Title: Homo sapiens MRTFB (Myocardin-related transcription factor B) (entries 1 to 207 of 415)

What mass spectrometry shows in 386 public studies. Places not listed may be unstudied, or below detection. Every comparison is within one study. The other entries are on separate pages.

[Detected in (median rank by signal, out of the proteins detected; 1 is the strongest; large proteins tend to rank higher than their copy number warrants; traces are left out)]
* BxPC-3 cells [no. 770 of 3400 (2 studies, 570 to 970)]
* LNCaP AI cells [no. 1200 of 6700 (1 study)]
* cerebral cortex [no. 1200 of 5500 (3 studies, 410 to 3300)]
* mammary xenograft tumor (Homo sapiens with Mus musculus) [no. 1500 of 8100 (1 study)]
* prostate cancer cells [no. 1700 of 9600 (1 study)]
* urinary bladder [no. 690 of 1600 (1 study)]
* prefrontal cortex [no. 1600 of 8500 (1 study)]
* keratinocytes [no. 1100 of 3900 (2 studies, 520 to 1700)]
* GSC456 glioblastoma stem cells [no. 1600 of 7000 (1 study)]
* A549 cells (Homo sapiens with Simian adenovirus Y25 with Severe acute respiratory syndrome coronavirus 2) [no. 1700 of 6400 (1 study)]
* dentate gyrus [no. 1500 of 4900 (1 study)]
* mammary epithelial and breast cancer cell lines [no. 1500 of 4300 (1 study)]
* motor cortex [no. 1300 of 3000 (1 study)]
* air-liquid interface bronchial epithelial cultures (Homo sapiens with Rhinovirus C) [no. 1000 of 1900 (1 study)]
* EBC-1 cells [no. 2000 of 7100 (1 study)]
* Caco-2 cells [no. 2000 of 6000 (2 studies, 770 to 3100)]
* Panc-1 cells [no. 2000 of 5900 (7 studies, 1200 to 3000)]
* MCF7 and T47D cells [no. 2300 of 7400 (1 study)]
* EGI-1 cells [no. 2100 of 5800 (1 study)]
* A549-hACE2 cells [no. 2200 of 6700 (1 study)]
* nasal epithelium ALI culture [no. 1800 of 4300 (1 study)]
* BT-549 cells [no. 2300 of 7000 (3 studies, 1400 to 3300)]
* induced neurons [no. 2500 of 7800 (2 studies, 1700 to 3300)]
* A549-hACE2 cells (Homo sapiens with Severe acute respiratory syndrome coronavirus 2) [no. 2300 of 6700 (1 study)]
* nasal epithelium ALI culture (Homo sapiens with Severe acute respiratory syndrome coronavirus 2) [no. 1900 of 4300 (1 study)]
* iPSC-derived astrocytes [no. 2400 of 6900 (2 studies, 2100 to 2600)]
* TT cells [no. 2600 of 8100 (1 study)]
* ARPE-19 cells [no. 2700 of 8300 (1 study)]
* SNU-423 cells [no. 2400 of 6600 (1 study)]
* tumor [no. 2400 of 6200 (1 study)]
* HaCaT cells (Homo sapiens with Human alphaherpesvirus 1) [no. 2500 of 6600 (1 study)]
* urothelial cells (Homo sapiens with BK polyomavirus) [no. 2600 of 7500 (1 study)]
* urothelial cells [no. 2700 of 7500 (1 study)]
* JJN-3 cells [no. 2800 of 8400 (1 study)]
* entorhinal cortex [no. 2100 of 4800 (1 study)]
* MD55A3 cells [no. 2700 of 7700 (1 study)]
* PANC-1 and stellate cell co-culture [no. 1500 of 2200 (1 study)]
* BT-20 cells [no. 2800 of 8100 (1 study)]
* hTERT RPE-1 cells [no. 2200 of 4900 (2 studies, 380 to 4000)]
* iPSC-derived astrocytes (Homo sapiens with JC polyomavirus) [no. 2700 of 7600 (1 study)]
* embryoid bodies [no. 2700 of 7200 (1 study)]
* mesenchymal stem cells [no. 2500 of 6300 (1 study)]
* lymphoma cell lines [no. 3000 of 9100 (1 study)]
* hippocampus [no. 2100 of 4200 (3 studies, 1600 to 2400)]
* CA1 region of hippocampus [no. 2300 of 5300 (1 study)]
* pancreatic cancer cells [no. 2500 of 6300 (1 study)]
* cancer cell lines [no. 2700 of 7300 (1 study)]
* Mast97 cells [no. 3000 of 8700 (1 study)]
* Hep3B2.1-7 cells [no. 2600 of 6600 (1 study)]
* NT2-D1 cells [no. 2300 of 4800 (1 study)]
* AC16 cells (Homo sapiens with Severe acute respiratory syndrome coronavirus 2) [no. 2200 of 4400 (1 study)]
* MEL202 R625G-DEG cells [no. 3000 of 7900 (1 study)]
* SK-OV-3 cells [no. 1800 of 2800 (2 studies, 900 to 2600)]
* breast tumor [no. 2500 of 5800 (2 studies, 1900 to 3200)]
* temporal lobe [no. 2100 of 3800 (1 study)]
* testis [no. 2600 of 5700 (1 study)]
* A549 cells (Homo sapiens with Influenza A virus) [no. 3100 of 8600 (3 studies, 3000 to 4300)]
* SCC13 cells [no. 2300 of 4400 (1 study)]
* perirhinal cortex [no. 2400 of 4900 (1 study)]
* PNT1A cells [no. 2500 of 5300 (1 study)]
* HAP1 cells [no. 2900 of 7200 (4 studies, 2000 to 5500)]
* MAST109 cells [no. 3200 of 8700 (1 study)]
* HEL cells [no. 2600 of 5500 (1 study)]
* kidney tubular epithelial cells [no. 3400 of 9200 (1 study)]
* Ishikawa cells [no. 2900 of 6800 (1 study)]
* BT-474 cells [no. 2800 of 6100 (3 studies, 2000 to 4500)]
* glioblastoma tumor [no. 2000 of 3100 (1 study)]
* iPSC-derived midbrain progenitor cells [no. 2900 of 6700 (1 study)]
* HCT116 cells [no. 2900 of 6700 (15 studies, middle half 2500 to 3200)]
* luminal progenitor cells [no. 2700 of 5800 (1 study)]
* LS180 cells [no. 3700 of 11000 (1 study)]
* T47D cells [no. 2700 of 5600 (3 studies, 2400 to 2800)]
* OVCAR-8 cells [no. 2900 of 6600 (1 study)]
* platelets [no. 2000 of 3100 (1 study)]
* OCI-Ly1 cells [no. 3300 of 7900 (1 study)]
* foreskin fibroblasts [no. 3100 of 7200 (1 study)]
* cultured breast cell line [no. 3100 of 6900 (1 study)]
* blood platelets [no. 2400 of 4100 (1 study)]
* CHME3 cells [no. 2300 of 3800 (1 study)]
* bronchial epithelial cells [no. 2700 of 5500 (1 study)]
* dental pulp stem cells [no. 2500 of 4400 (1 study)]
* Panc 10.05 cells [no. 2800 of 5500 (1 study)]
* colorectal cancer organoids [no. 3000 of 6300 (2 studies, 2000 to 4000)]
* adrenal gland [no. 3000 of 6300 (1 study)]
* brain [no. 2700 of 4900 (2 studies, 2100 to 3200)]
* SUM159PT cells [no. 2800 of 5600 (3 studies, 2300 to 3000)]
* SQ20B cells [no. 2200 of 3200 (1 study)]
* Calu-3 cells (Homo sapiens with Severe acute respiratory syndrome coronavirus 2) [no. 3300 of 7500 (2 studies, 2500 to 4100)]
* SK-N-BE(2) cells [no. 3200 of 6800 (2 studies, 2800 to 3500)]
* U2OS cells [no. 3200 of 7000 (10 studies, middle half 2500 to 3900)]
* lentoid bodies [no. 3600 of 8700 (1 study)]
* dermal microvascular endothelial cells [no. 3100 of 6500 (1 study)]
* MM.1S cells [no. 3500 of 8300 (1 study)]
* A431/CCKBR cells [no. 2300 of 3500 (1 study)]
* NCI-H1568 cells [no. 3300 of 7200 (1 study)]
* endothelial colony forming cells [no. 3600 of 8300 (1 study)]
* LX-2 cells [no. 3300 of 7300 (2 studies, 2900 to 3800)]
* granulosa cells [no. 3000 of 5700 (1 study)]
* T-ALL cells [no. 3400 of 7500 (1 study)]
* glioma stem cells [no. 3600 of 8500 (2 studies, 3500 to 3700)]
* MCF-7 cells [no. 3300 of 7000 (14 studies, middle half 2300 to 3900)]
* patient-derived tumoroids [no. 3200 of 6600 (1 study)]
* MCF10A cells [no. 3300 of 7200 (5 studies, 1400 to 4700)]
* temporal cortex [no. 2700 of 4800 (2 studies, 2600 to 2900)]
* NB1 cells [no. 3600 of 8300 (2 studies, 2700 to 4600)]
* HFFF-TERT fibroblasts (Homo sapiens with Human betaherpesvirus 5) [no. 3500 of 7800 (1 study)]
* pericytes (Homo sapiens with Severe acute respiratory syndrome coronavirus 2) [no. 3200 of 6500 (1 study)]
* giant cell tumor of bone cells [no. 3300 of 7000 (1 study)]
* D283 Med cells [no. 3900 of 9600 (1 study)]
* KCNR cells [no. 3700 of 8700 (1 study)]
* Hs 578T cells [no. 3000 of 5500 (1 study)]
* cervical squamous cell carcinoma cells [no. 3200 of 6300 (1 study)]
* K562 cells [no. 3400 of 7300 (7 studies, 1800 to 5200)]
* A549 cells (Homo sapiens with Severe acute respiratory syndrome coronavirus 2) [no. 3100 of 6000 (2 studies, 2500 to 3700)]
* 1321N1 cells [no. 4200 of 11000 (1 study)]
* osteosarcoma cells [no. 3400 of 7100 (1 study)]
* embryonic stem cells [no. 3900 of 9300 (2 studies, 3000 to 4900)]
* SH-SY5Y cells [no. 3800 of 8600 (8 studies, middle half 3300 to 4100)]
* SKOV3-IP1 cells [no. 3300 of 6300 (1 study)]
* iPSC-derived neuronal cells [no. 3600 of 7600 (1 study)]
* T24 cells [no. 3600 of 7700 (2 studies, 3200 to 4100)]
* ERα-CALUX cells [no. 2900 of 4700 (1 study)]
* MDA-MB-468 cells [no. 3800 of 8200 (2 studies, 2900 to 4700)]
* renal proximal tubular epithelial cells [no. 3600 of 7500 (1 study)]
* VL-17A cells [no. 3300 of 6100 (1 study)]
* premotor cortex [no. 2600 of 3700 (1 study)]
* pericytes (Homo sapiens with Human immunodeficiency virus 1 with Severe acute respiratory syndrome coronavirus 2) [no. 3400 of 6500 (1 study)]
* LNCaP cells [no. 3400 of 6400 (4 studies, 1200 to 4400)]
* A549 cells [no. 3600 of 7300 (15 studies, middle half 2500 to 4100)]
* bronchial epithelial cells (Homo sapiens with Severe acute respiratory syndrome-related coronavirus) [no. 3100 of 5400 (1 study)]
* HaCaT cells [no. 3900 of 8400 (3 studies, 2500 to 4000)]
* SK-MEL-28 cells [no. 4500 of 11000 (1 study)]
* OECM-1 cells [no. 3500 of 6700 (1 study)]
* head and neck squamous cell carcinoma tumor [no. 4100 of 9200 (1 study)]
* bronchial epithelial cells (Homo sapiens with Severe acute respiratory syndrome coronavirus 2) [no. 3200 of 5400 (1 study)]
* RCC4 cells [no. 3500 of 6300 (1 study)]
* DLD-1 cells [no. 4100 of 8900 (3 studies, 2800 to 4500)]
* Ewing sarcoma cells [no. 3700 of 7300 (1 study)]
* HBEC3-KT cells [no. 3000 of 4600 (1 study)]
* pluripotent stem cell-derived neurons [no. 2800 of 4100 (1 study)]
* white matter [no. 3600 of 6900 (1 study)]
* renal proximal tubular epithelial cells (Homo sapiens with BK polyomavirus) [no. 3800 of 7500 (1 study)]
* pancreatic neuroendocrine neoplasm [no. 3700 of 7000 (1 study)]
* DAOY cells [no. 3700 of 7000 (1 study)]
* MFM223 and MDA-MB-231 cells [no. 3700 of 6900 (1 study)]
* A375 cells [no. 4000 of 8000 (5 studies, 3000 to 4500)]
* SW1990 cells [no. 3700 of 7000 (1 study)]
* heart left ventricle [no. 3300 of 5500 (1 study)]
* MDA-MB-231 cells [no. 3600 of 6500 (8 studies, middle half 3300 to 4200)]
* lung [no. 4400 of 9800 (2 studies, 4200 to 4600)]
* Merkel cell carcinoma xenograft tumor (Homo sapiens with Mus musculus) [no. 4600 of 11000 (1 study)]
* HEK293T cells [no. 3900 of 7400 (12 studies, middle half 2800 to 4900)]
* HUVEC [no. 4100 of 8500 (3 studies, 3800 to 4400)]
* HepG2 cells [no. 4100 of 8200 (9 studies, middle half 3400 to 5000)]
* osteoblasts [no. 3800 of 7100 (1 study)]
* H441 cells [no. 4000 of 7700 (2 studies, 3300 to 4700)]
* blastocyst [no. 3400 of 5800 (1 study)]
* pericytes [no. 3700 of 6500 (1 study)]
* fibroblasts (Homo sapiens with Murine respirovirus) [no. 3900 of 7300 (1 study)]
* Jurkat cells [no. 4000 of 7500 (7 studies, 3000 to 5200)]
* cortical organoids [no. 3600 of 6100 (1 study)]
* KM12L4a cells [no. 3500 of 5600 (1 study)]
* SK-BR-3 cells [no. 3500 of 5700 (2 studies, 3400 to 3600)]
* HFF-1 cells [no. 3900 of 7200 (2 studies, 3300 to 4500)]
* NCI-H929 cells [no. 4300 of 8500 (1 study)]
* bone marrow mesenchymal stem cells [no. 3900 of 7100 (1 study)]
* HPAC cells [no. 3600 of 6100 (1 study)]
* HCCLM3 cells [no. 3600 of 5800 (1 study)]
* HEK293 cells [no. 4000 of 7200 (15 studies, middle half 3400 to 4800)]
* pancreatic tumor [no. 4300 of 8200 (2 studies, 4100 to 4500)]
* blood outgrowth endothelial cells [no. 4300 of 8300 (1 study)]
* fibroblasts [no. 4000 of 7300 (1 study)]
* iPSC-derived neural cells [no. 4300 of 8300 (1 study)]
* kidney tubulointerstitium [no. 3900 of 6800 (1 study)]
* PC-3 cells [no. 3900 of 6600 (4 studies, 3200 to 5900)]
* Huh7 cells [no. 4500 of 9000 (4 studies, 4100 to 5800)]
* Caco-2 cells (Homo sapiens with Severe acute respiratory syndrome coronavirus 2) [no. 3400 of 5100 (2 studies, 3200 to 3500)]
* HEK293T cells (Homo sapiens with Severe acute respiratory syndrome coronavirus 2) [no. 3400 of 5200 (1 study)]
* A549 cells (Homo sapiens with Influenza B virus) [no. 3500 of 5300 (1 study)]
* WM239A cells [no. 4000 of 7200 (1 study)]
* colon organoids [no. 4100 of 7500 (1 study)]
* A-498 cells [no. 4100 of 7400 (1 study)]
* skin fibroblasts [no. 3900 of 6500 (2 studies, 2600 to 5100)]
* SNU-C5 cells (Homo sapiens with Escherichia coli) [no. 4600 of 9100 (1 study)]
* SNU-C5 cells [no. 4300 of 8000 (1 study)]
* glioblastoma cells [no. 4500 of 8700 (2 studies, 2200 to 6700)]
* stem cell-derived cerebral organoids [no. 3600 of 5600 (1 study)]
* 22Rv1 cells [no. 3500 of 5200 (3 studies, 2600 to 4200)]
* colon goblet cells [no. 4000 of 6800 (1 study)]
* A549-ACE2 cells (Homo sapiens with Severe acute respiratory syndrome coronavirus 2) [no. 3800 of 6000 (2 studies, 3700 to 3800)]
* mesangial cells [no. 4000 of 6800 (1 study)]
* 1BR3-hTERT cells [no. 4200 of 7400 (1 study)]
* HUVEC-CS cells [no. 3800 of 5900 (1 study)]
* OPM-2 cells [no. 4400 of 8100 (1 study)]
* K029A cells [no. 3900 of 6300 (1 study)]
* LM2 cells [no. 4200 of 7400 (1 study)]
* aortic endothelial cells [no. 4600 of 8600 (1 study)]
* A2780 cells [no. 4200 of 7300 (1 study)]
* skin [no. 3600 of 5200 (1 study)]
* MOLT-4 cells [no. 3500 of 5000 (1 study)]
* brain organoids (Homo sapiens with Oropouche virus) [no. 3600 of 5200 (1 study)]
* A431 cells [no. 4400 of 8000 (2 studies, 4200 to 4600)]
* NCI-H660 cells [no. 4800 of 9500 (1 study)]
* KBM-7 cells [no. 4300 of 7500 (1 study)]
* HT-29 cells [no. 4500 of 8300 (4 studies, 3100 to 5100)]
* THP-1 macrophages [no. 3700 of 5500 (3 studies, 1600 to 4800)]
* A549-ACE2 cells [no. 3900 of 6000 (2 studies, 3800 to 4000)]